# MXI1 (Max-interacting protein 1), Homo sapiens

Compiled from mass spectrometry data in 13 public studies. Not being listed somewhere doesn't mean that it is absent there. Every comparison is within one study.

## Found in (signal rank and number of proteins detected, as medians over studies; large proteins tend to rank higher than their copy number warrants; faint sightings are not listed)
  MDA-MB-468 cells [no. 4700 of 11000 (1 study)]
  Flp-In T-REx 293 cells [no. 4700 of 8300 (1 study)]
  iPSC-derived cardiomyocytes [no. 5000 of 8500 (2 studies, 3400 to 6600)]
  OPM-2 cells [no. 5400 of 8100 (1 study)]
  HEK293 cells [no. 6100 of 8900 (3 studies, 5800 to 6200)]

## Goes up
  MLN4924 (2 µM, 24 h) vs DMSO [human HEK293T cells]: 3.5x (n=3)
  MLN4924 vs DMSO in complete medium [human HEK293T cells]: 2.3x (n=4)
  MG132 vs DMSO in cysteine-free medium [human HEK293T cells]: 2.1x (n=4)
  MLN4924 vs DMSO in cysteine-free medium [human HEK293T cells]: 3.4x (n=4)
  hypoxia vs normoxia, both at pH 7.4 [human SW1222 colorectal cancer cells]: quantified only in hypoxia pH 7.4 (n=3)

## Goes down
  acidic pH 6.4 vs pH 7.4, both in hypoxia [human SW1222 colorectal cancer cells]: 2x (n=3)

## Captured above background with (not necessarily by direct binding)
  wild-type consensus motif bait vs mutated consensus motif bait [DNA-bait pull-downs from extracts of human acute leukemia cells]: quantified only in consensus wild-type (n=4)

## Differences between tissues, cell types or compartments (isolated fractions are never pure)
  nucleus vs cytosol, resting cells [Homo sapiens CD4+ T cells]: 6.5x higher (n=3)